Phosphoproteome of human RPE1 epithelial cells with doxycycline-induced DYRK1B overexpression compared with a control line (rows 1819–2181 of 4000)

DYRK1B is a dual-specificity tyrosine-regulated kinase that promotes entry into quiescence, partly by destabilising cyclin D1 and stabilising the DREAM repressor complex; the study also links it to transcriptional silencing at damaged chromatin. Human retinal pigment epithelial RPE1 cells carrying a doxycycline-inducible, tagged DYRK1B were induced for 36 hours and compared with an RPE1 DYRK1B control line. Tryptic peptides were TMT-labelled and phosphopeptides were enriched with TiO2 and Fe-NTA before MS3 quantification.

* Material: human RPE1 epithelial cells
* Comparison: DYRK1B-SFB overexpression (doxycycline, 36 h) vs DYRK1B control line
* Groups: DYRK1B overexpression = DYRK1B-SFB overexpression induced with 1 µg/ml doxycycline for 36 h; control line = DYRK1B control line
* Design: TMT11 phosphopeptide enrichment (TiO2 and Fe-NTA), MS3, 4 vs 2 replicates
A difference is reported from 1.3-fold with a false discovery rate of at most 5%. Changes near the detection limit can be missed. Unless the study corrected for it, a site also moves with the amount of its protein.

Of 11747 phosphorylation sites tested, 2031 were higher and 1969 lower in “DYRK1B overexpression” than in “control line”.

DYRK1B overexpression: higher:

| gene | residue | accession | fold |
| --- | --- | --- | --- |
| OCC1 | S28 | Q8TAD7 | 1.7× |
| MYO1C | S1015 | O00159 | 1.7× |
| PIK3C2A | S60 | O00443 | 1.7× |
| GAS2L1 | S489 | Q99501 | 1.7× |
| AKAP12 | S283 | Q02952 | 1.7× |
| CIC | S1630 | Q96RK0 | 1.7× |
| TNFRSF19 | S241 | Q9NS68 | 1.7× |
| PRIM1 | Y32 | P49642 | 1.7× |
| PKD2 | S125 | Q13563 | 1.7× |
| VIPAS39 | S121 | Q9H9C1 | 1.7× |
| ZNF644 | S1189 | Q9H582 | 1.7× |
| EPB41L3 | S962 | Q9Y2J2 | 1.7× |
| PLEKHA4 | S575 | Q9H4M7 | 1.7× |
| AKAP12 | S1483 | Q02952 | 1.7× |
| RSPH14 | T323 and/or Y324 | Q9UHP6 | 1.7× |
| EPHA2 | S897 | P29317 | 1.7× |
| CCT2 | S260 | P78371 | 1.7× |
| CAMSAP2 | S1019 | Q08AD1 | 1.7× |
| OSTM1 | S322 | Q86WC4 | 1.7× |
| ARHGEF6 | S684 | Q15052 | 1.7× |
| NFIX | S280 | Q14938 | 1.7× |
| IGF2BP2 | S164 | Q9Y6M1 | 1.7× |
| VCL | S290 | P18206 | 1.7× |
| AKAP9 | S1641 | Q99996 | 1.7× |
| ITGA3 | S1042 | P26006 | 1.7× |
| DOCK7 | S1434 | Q96N67 | 1.7× |
| RAB11FIP1 | S434 | Q6WKZ4 | 1.7× |
| PALMD | S321 | Q9NP74 | 1.7× |
| PPP1R12A | S299 | O14974 | 1.7× |
| TBC1D2B | T154 | Q9UPU7 | 1.7× |
| MATR3 | S9 | P43243 | 1.7× |
| GPR39 | S396 | O43194 | 1.7× |
| LIMA1 | S490 | Q9UHB6 | 1.7× |
| IRS1 | S323 | P35568 | 1.7× |
| USP6NL | S396 | Q92738 | 1.7× |
| RASSF1 | S207 | Q9NS23 | 1.7× |
| INTS3 | S502 | Q68E01 | 1.7× |
| R3HDM1 | S973 | Q15032 | 1.7× |
| NAV1 | S648 | Q8NEY1 | 1.7× |
| INTS1 | S82 | Q8N201 | 1.7× |
| USP8 | S452 | P40818 | 1.7× |
| RIN1 | S291 | Q13671 | 1.7× |
| METTL6 | S274 | Q8TCB7 | 1.7× |
| SYMPK | S1173 | Q92797 | 1.7× |
| MAPRE1 | S155 | Q15691 | 1.7× |
| KDM1A | S166 | O60341 | 1.7× |
| HNRNPA3 | Y360 | P51991 | 1.7× |
| EEF1AKMT2 | S21 | Q5JPI9 | 1.7× |
| EIF4ENIF1 | S564 | Q9NRA8 | 1.7× |
| APBB1IP | S526 | Q7Z5R6 | 1.7× |
| MIA2 | S1144 | Q96PC5 | 1.7× |
| LMO7 | T1588 | Q8WWI1 | 1.7× |
| LMO7 | S991 | Q8WWI1 | 1.7× |
| KHSRP | T100 | Q92945 | 1.7× |
| PRRC2C | S1545 | Q9Y520 | 1.7× |
| ALS2 | S483 | Q96Q42 | 1.7× |
| ALS2 | S492 | Q96Q42 | 1.7× |
| CLK3 | S76 and/or S78 | P49761 | 1.7× |
| PHRF1 | S814 | Q9P1Y6 | 1.7× |
| EIF3B | S119 | P55884 | 1.7× |
| FUS | S340 | P35637 | 1.7× |
| EPB41L1 | S667 | Q9H4G0 | 1.7× |
| PPFIBP1 | S459 | Q86W92 | 1.7× |
| SQSTM1 | T269 | Q13501 | 1.7× |
| CHST14 | T7 | Q8NCH0 | 1.7× |
| SSRP1 | S657 | Q08945 | 1.7× |
| UNC45A | T15 | Q9H3U1 | 1.7× |
| MRC2 | T1460 | Q9UBG0 | 1.7× |
| SNX12 | S73 | Q9UMY4 | 1.7× |
| PAPOLG | T597 | Q9BWT3 | 1.7× |
| LARP1B | S340 | Q659C4 | 1.7× |
| CSNK1A1L | Y274 and/or Y276 | Q8N752 | 1.7× |
| DNMBP | S689 | Q6XZF7 | 1.7× |
| SPOCD1 | S838 | Q6ZMY3 | 1.7× |
| ITGB1BP1 | S41 | O14713 | 1.7× |
| RBM12B | S280 | Q8IXT5 | 1.7× |
| LARP1 | S1040 | Q6PKG0 | 1.7× |
| ISCA2 | S29 | Q86U28 | 1.7× |
| DCTN1 | S19 | Q14203 | 1.7× |
| KIAA1671 | S1441 | Q9BY89 | 1.7× |
| PABPN1 | S150 | Q86U42 | 1.7× |
| ULK1 | S538 | O75385 | 1.7× |
| NDEL1 | S215 | Q9GZM8 | 1.7× |
| BOD1L1 | S482 | Q8NFC6 | 1.7× |
| EML3 | T881 | Q32P44 | 1.7× |
| MFAP1 | S94 | P55081 | 1.7× |
| MYO9A | S1301 | B2RTY4 | 1.7× |
| MAP1B | S1427 | P46821 | 1.7× |
| MACIR | S167 | Q96GV9 | 1.7× |
| BPTF | S216 | Q12830 | 1.7× |
| PHKA2 | S729 | P46019 | 1.7× |
| C1R | S644 | P00736 | 1.7× |
| PRR5L | S28 | Q6MZQ0 | 1.7× |
| SLTM | S999 | Q9NWH9 | 1.7× |
| MAPK1 | Y187 | P28482 | 1.7× |
| SIK2 | S343 | Q9H0K1 | 1.6× |
| MYO18A | S1970 | Q92614 | 1.6× |
| MAP1B | S1262 | P46821 | 1.6× |
| RNF169 | S292 | Q8NCN4 | 1.6× |
| CHAMP1 | S376 | Q96JM3 | 1.6× |
| BCLAF1 | S198 | Q9NYF8 | 1.6× |
| TRAF7 | S86 | Q6Q0C0 | 1.6× |
| ZMYM4 | S1542 | Q5VZL5 | 1.6× |
| SYNPO | S833 | Q8N3V7 | 1.6× |
| LEMD2 | S166 | Q8NC56 | 1.6× |
| MSN | S527 | P26038 | 1.6× |
| CNN3 | S323 | Q15417 | 1.6× |
| CTNND1 | S268 | O60716 | 1.6× |
| ARID1A | S604 | O14497 | 1.6× |
| BAG6 | S1081 | P46379 | 1.6× |
| ERC1 | S41 | Q8IUD2 | 1.6× |
| LEMD3 | S261 | Q9Y2U8 | 1.6× |
| PHLDB1 | S324 | Q86UU1 | 1.6× |
| ARHGAP5 | S765 | Q13017 | 1.6× |
| PDLIM2 | S263 | Q96JY6 | 1.6× |
| AHNAK | S5448 | Q09666 | 1.6× |
| ZFP36 | S186 | P26651 | 1.6× |
| EXOC2 | S431 | Q96KP1 | 1.6× |
| SRSF7 | S32 | Q16629 | 1.6× |
| PSD3 | S1011 | Q9NYI0 | 1.6× |
| PNN | S695 | Q9H307 | 1.6× |
| LMNB2 | S419 | Q03252 | 1.6× |
| R3HDM1 | T363 | Q15032 | 1.6× |
| ELFN2 | S644 | Q5R3F8 | 1.6× |
| XRN2 | S485 | Q9H0D6 | 1.6× |
| CDC42EP1 | S19 | Q00587 | 1.6× |
| HUWE1 | S1395 | Q7Z6Z7 | 1.6× |
| RAPGEF1 | T310 | Q13905 | 1.6× |
| PDLIM7 | S111 | Q9NR12 | 1.6× |
| LMNA | S51 | P02545 | 1.6× |
| CCDC9B | S55 | Q6ZUT6 | 1.6× |
| GPSM2 | S565 | P81274 | 1.6× |
| CEP170B | S1135 | Q9Y4F5 | 1.6× |
| EVA1A | S114 | Q9H8M9 | 1.6× |
| SMARCAD1 | S127 | Q9H4L7 | 1.6× |
| TBC1D17 | T620 | Q9HA65 | 1.6× |
| MARF1 | S1571 | Q9Y4F3 | 1.6× |
| SHROOM2 | S779 | Q13796 | 1.6× |
| TSC22D4 | T211 | Q9Y3Q8 | 1.6× |
| CLASRP | T296 | Q8N2M8 | 1.6× |
| TMEM179B | S34 | Q7Z7N9 | 1.6× |
| FLNA | S2414 | P21333 | 1.6× |
| NDUFV3 | S105 | P56181 | 1.6× |
| ELMO2 | S94 | Q96JJ3 | 1.6× |
| ARID1A | S702 | O14497 | 1.6× |
| MNX1 | S77 | P50219 | 1.6× |
| STAU2 | S486 | Q9NUL3 | 1.6× |
| F2R | S418 | P25116 | 1.6× |
| CCDC85C | S246 | A6NKD9 | 1.6× |
| AJUBA | S263 | Q96IF1 | 1.6× |
| RPL4 | S295 | P36578 | 1.6× |
| FRMD4A | S690 | Q9P2Q2 | 1.6× |
| AKAP12 | T608 | Q02952 | 1.6× |
| TRIM24 | S687 | O15164 | 1.6× |
| CTNNB1 | S191 | P35222 | 1.6× |
| TLE3 | S217 | Q04726 | 1.6× |
| UNC5CL | S104 | Q8IV45 | 1.6× |
| ERC1 | S37 | Q8IUD2 | 1.6× |
| PALLD | S728 | Q8WX93 | 1.6× |
| TGFB1I1 | S143 | O43294 | 1.6× |
| PRKCD | Y334 | Q05655 | 1.6× |
| PTPN21 | S775 | Q16825 | 1.6× |
| NUP188 | S1717 | Q5SRE5 | 1.6× |
| SLTM | S909 | Q9NWH9 | 1.6× |
| ARHGAP1 | S47 | Q07960 | 1.6× |
| CLIP2 | S923 | Q9UDT6 | 1.6× |
| MYADM | S22 | Q96S97 | 1.6× |
| VCP | S794 | P55072 | 1.6× |
| KHDRBS1 | S18 | Q07666 | 1.6× |
| SAMD4A | S649 | Q9UPU9 | 1.6× |
| LARP1 | T649 | Q6PKG0 | 1.6× |
| GRIP1 | S847 | Q9Y3R0 | 1.6× |
| CYP4Z2P | S159 | Q8N1L4 | 1.6× |
| PLCE1 | S1688 | Q9P212 | 1.6× |
| KIAA0319L | S978 | Q8IZA0 | 1.6× |
| CPSF7 | S48 | Q8N684 | 1.6× |
| SLC9A1 | S785 | P19634 | 1.6× |
| PHKB | S27 | Q93100 | 1.6× |
| ABLIM3 | S585 | O94929 | 1.6× |
| KCTD3 | S806 | Q9Y597 | 1.6× |
| TNS2 | S832 | Q63HR2 | 1.6× |

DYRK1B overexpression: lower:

| gene name | site | accession | fold |
| --- | --- | --- | --- |
| PCM1 | S110 | Q15154 | 1.7× |
| PCYT1A | S233 | P49585 | 1.7× |
| S100A16 | S2 | Q96FQ6 | 1.7× |
| MEPCE | S60 | Q7L2J0 | 1.7× |
| FOXK2 | S398 | Q01167 | 1.7× |
| ZNF446 | S137 | Q9NWS9 | 1.7× |
| SVIL | S920 | O95425 | 1.7× |
| TMEM132A | S529 | Q24JP5 | 1.7× |
| NCOR2 | S1539 | Q9Y618 | 1.7× |
| SRRM2 | S1483 | Q9UQ35 | 1.6× |
| MAP1B | S614 | P46821 | 1.6× |
| DLGAP4 | S620 | Q9Y2H0 | 1.6× |
| DLC1 | S566 | Q96QB1 | 1.6× |
| RB1 | T373 | P06400 | 1.6× |
| SP110 | S273 | Q9HB58 | 1.6× |
| INCENP | S263 | Q9NQS7 | 1.6× |
| BUD13 | S248 | Q9BRD0 | 1.6× |
| ZNF638 | S128 | Q14966 | 1.6× |
| ARHGEF28 | S758 | Q8N1W1 | 1.6× |
| NUP210 | T1844 | Q8TEM1 | 1.6× |
| AHCTF1 | S1944 | Q8WYP5 | 1.6× |
| FEZ2 | S205 | Q9UHY8 | 1.6× |
| BCLAF1 | S276 | Q9NYF8 | 1.6× |
| SF3B2 | S307 | Q13435 | 1.6× |
| SYNM | S1044 | O15061 | 1.6× |
| SRGAP2 | S1013 | O75044 | 1.6× |
| DCP1A | T531 | Q9NPI6 | 1.6× |
| SDCCAG8 | S92 | Q86SQ7 | 1.6× |
| RERE | S642 | Q9P2R6 | 1.6× |
| THRAP3 | T874 | Q9Y2W1 | 1.6× |
| MAP1B | S1939 | P46821 | 1.6× |
| SF3B1 | S129 | O75533 | 1.6× |
| EP400 | T1010 and/or S1011 | Q96L91 | 1.6× |
| DOT1L | S775 | Q8TEK3 | 1.6× |
| TRIM44 | S320 | Q96DX7 | 1.6× |
| SLTM | S944 | Q9NWH9 | 1.6× |
| MCM3 | S711 | P25205 | 1.6× |
| ANLN | S449 | Q9NQW6 | 1.6× |
| RBL2 | S662 | Q08999 | 1.6× |
| SDE2 | S278 | Q6IQ49 | 1.6× |
| ACTR8 | S132 | Q9H981 | 1.6× |
| SRRM1 | T718 | Q8IYB3 | 1.6× |
| CDKN1A | S130 | P38936 | 1.6× |
| KMT2D | S1180 | O14686 | 1.6× |
| LRRFIP1 | S120 | Q32MZ4 | 1.6× |
| BRD9 | S566 | Q9H8M2 | 1.6× |
| PRRC2A | S1004 | P48634 | 1.6× |
| EIF4ENIF1 | S77 | Q9NRA8 | 1.6× |
| CCNY | S21 | Q8ND76 | 1.6× |
| CHAF1B | T432 | Q13112 | 1.6× |
| TP53BP1 | S316 | Q12888 | 1.6× |
| DOP1B | S721 | Q9Y3R5 | 1.6× |
| MLLT1 | S267 | Q03111 | 1.6× |
| CDKN2AIP | S198 | Q9NXV6 | 1.6× |
| DAGLB | S584 | Q8NCG7 | 1.6× |
| NCAPG | S390 | Q9BPX3 | 1.6× |
| ZMYND8 | S475 | Q9ULU4 | 1.6× |
| NUP98 | S1023 | P52948 | 1.6× |
| NDC80 | S76 | O14777 | 1.6× |
| HMGA1 | S103 | P17096 | 1.6× |
| USP20 | T377 | Q9Y2K6 | 1.6× |
| USP20 | S373 | Q9Y2K6 | 1.6× |
| UBE2O | S401 | Q9C0C9 | 1.6× |
| MYO9A | S2464 | B2RTY4 | 1.6× |
| GAPDH | S148 | P04406 | 1.6× |
| TNS1 | T1432 | Q9HBL0 | 1.6× |
| SNTB1 | S389 | Q13884 | 1.6× |
| EXOC1 | S482 | Q9NV70 | 1.6× |
| KPNA4 | S60 | O00629 | 1.6× |
| DIAPH1 | S22 | O60610 | 1.6× |
| MKI67 | S357 | P46013 | 1.6× |
| RBBP6 | S1625 | Q7Z6E9 | 1.6× |
| SPDL1 | S555 | Q96EA4 | 1.6× |
| POLA2 | T130 | Q14181 | 1.6× |
| SLC12A6 | S148 | Q9UHW9 | 1.6× |
| CHD4 | S1535 | Q14839 | 1.6× |
| SLC44A2 | T14 | Q8IWA5 | 1.6× |
| SMCR8 | S487 | Q8TEV9 | 1.6× |
| USP15 | S229 | Q9Y4E8 | 1.6× |
| NELFE | S165 | P18615 | 1.6× |
| MYO7A | Y2197 | Q13402 | 1.6× |
| HTATSF1 | S579 | O43719 | 1.6× |
| ARFGEF2 | S218 | Q9Y6D5 | 1.6× |
| RACGAP1 | S257 | Q9H0H5 | 1.6× |
| SPTBN1 | S2358 | Q01082 | 1.6× |
| AHCTF1 | S1541 | Q8WYP5 | 1.6× |
| TIAM1 | S358 | Q13009 | 1.6× |
| ANXA5 | T118 | P08758 | 1.6× |
| AHNAK2 | S294 | Q8IVF2 | 1.6× |
| SERBP1 | S234 | Q8NC51 | 1.6× |
| AHNAK2 | T5715 | Q8IVF2 | 1.6× |
| DPYSL2 | S522 | Q16555 | 1.6× |
| CAMSAP1 | S1080 | Q5T5Y3 | 1.6× |
| MAP7D1 | S446 | Q3KQU3 | 1.6× |
| TRIM22 | S87 | Q8IYM9 | 1.6× |
| C9orf40 | S76 | Q8IXQ3 | 1.6× |
| ANKRD12 | S1189 | Q6UB98 | 1.6× |
| SYNJ1 | S1053 | O43426 | 1.6× |
| PDS5B | T1370 | Q9NTI5 | 1.6× |
| SIN3A | S940 | Q96ST3 | 1.6× |
| RBM39 | S341 | Q14498 | 1.6× |
| AMMECR1L | S74 | Q6DCA0 | 1.6× |
| TMEM41B | T18 | Q5BJD5 | 1.6× |
| CWC25 | S218 | Q9NXE8 | 1.6× |
| PAN2 | S1189 | Q504Q3 | 1.6× |
| NAA38 | S22 | Q9BRA0 | 1.6× |
| PSIP1 | T122 | O75475 | 1.6× |
| ATAD1 | S322 | Q8NBU5 | 1.6× |
| EIF4G1 | S1231 | Q04637 | 1.6× |
| RERE | S600 | Q9P2R6 | 1.6× |
| IRF2BP2 | S131 | Q7Z5L9 | 1.6× |
| MAX | S2 and/or S11 | P61244 | 1.6× |
| ZBTB34 | S463 | Q8NCN2 | 1.6× |
| GTF3C1 | S1063 | Q12789 | 1.6× |
| ASPM | S605 | Q8IZT6 | 1.6× |
| MKI67 | S1131 | P46013 | 1.6× |
| DCP1A | S522 | Q9NPI6 | 1.6× |
| FOXC2 | S235 | Q99958 | 1.6× |
| RNF113A | S6 | O15541 | 1.6× |
| KAZN | S712 | Q674X7 | 1.6× |
| CAMSAP2 | S1319 | Q08AD1 | 1.6× |
| DNAJB2 | S313 | P25686 | 1.6× |
| SCML2 | S511 | Q9UQR0 | 1.6× |
| WASH6P | S327 | Q9NQA3 | 1.6× |
| PRUNE2 | S701 | Q8WUY3 | 1.6× |
| QSOX2 | S578 | Q6ZRP7 | 1.6× |
| FOXC2 | S219 | Q99958 | 1.6× |
| TASOR | S979 | Q9UK61 | 1.6× |
| NR3C1 | T8 | P04150 | 1.6× |
| LARP1 | S823 | Q6PKG0 | 1.6× |
| CBX8 | S190 | Q9HC52 | 1.6× |
| POLD3 | S458 | Q15054 | 1.6× |
| SLC15A4 | S4 | Q8N697 | 1.6× |
| REXO1 | S465 | Q8N1G1 | 1.6× |
| SPAG1 | S423 | Q07617 | 1.6× |
| TTC3 | S1819 | P53804 | 1.6× |
| MARCKSL1 | S165 | P49006 | 1.6× |
| BAIAP2L1 | T257 | Q9UHR4 | 1.6× |
| ANKRD11 | S276 | Q6UB99 | 1.6× |
| LMNA | S22 | P02545 | 1.6× |
| UBN1 | S493 | Q9NPG3 | 1.6× |
| FRYL | T2270 | O94915 | 1.6× |
| ZEB1 | S679 | P37275 | 1.6× |
| BICD2 | S618 | Q8TD16 | 1.6× |
| RPGR | S518 | Q92834 | 1.6× |
| SRRM2 | S1519 | Q9UQ35 | 1.6× |
| TASOR2 | S2037 | Q5VWN6 | 1.6× |
| TRERF1 | S762 | Q96PN7 | 1.6× |
| RRP12 | S1080 | Q5JTH9 | 1.6× |
| HIRIP3 | S160 | Q9BW71 | 1.6× |
| HIRIP3 | S159 | Q9BW71 | 1.6× |
| CARHSP1 | S32 | Q9Y2V2 | 1.6× |
| RFC1 | S71 | P35251 | 1.6× |
| NFIC | S333 | P08651 | 1.6× |
| AHNAK | S5857 | Q09666 | 1.6× |
| FBF1 | S142 | Q8TES7 | 1.6× |
| RBM15 | S781 | Q96T37 | 1.6× |
| KIF1C | S494 | O43896 | 1.6× |
| MCM3 | T713 | P25205 | 1.6× |
| RBM42 | S135 | Q9BTD8 | 1.6× |
| LZTS2 | S301 | Q9BRK4 | 1.6× |
| SMTN | S341 | P53814 | 1.6× |
| XRCC6 | S477 | P12956 | 1.6× |
| VPS13A | Y1408 | Q96RL7 | 1.6× |
| SRRM2 | S1014 | Q9UQ35 | 1.6× |
| BCLAF3 | S139 | A2AJT9 | 1.6× |
| CHTF18 | S64 | Q8WVB6 | 1.6× |
| EIF2D | S237 | P41214 | 1.6× |
| AHNAK | T4564 | Q09666 | 1.6× |
| KIAA1549L | S1775 | Q6ZVL6 | 1.6× |
| KIRREL1 | T549 | Q96J84 | 1.6× |
| CASKIN2 | S396 | Q8WXE0 | 1.6× |
| PPP1R14B | S32 | Q96C90 | 1.6× |
| NELFE | S115 | P18615 | 1.6× |
| DDX3X | S92 | O00571 | 1.6× |
| SAMD1 | S161 | Q6SPF0 | 1.6× |
| BLTP1 | S1355 | Q2LD37 | 1.6× |
| SMARCC1 | S310 | Q92922 | 1.6× |
| DLGAP4 | T915 | Q9Y2H0 | 1.6× |
| SNRK | S607 | Q9NRH2 | 1.6× |
| PLEC | Y4615 | Q15149 | 1.6× |
| MYL6 | S57 | P60660 | 1.6× |